## Acetanilide

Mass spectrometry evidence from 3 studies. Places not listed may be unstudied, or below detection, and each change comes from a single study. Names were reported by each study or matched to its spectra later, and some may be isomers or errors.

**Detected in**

- feces (Homo sapiens)  1 study
- urine (Rattus norvegicus)  1 study
- cerebral cortex (Rattus norvegicus)  1 study

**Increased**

- human feces | colorectal adenoma vs healthy controls | 1.6x (n=30)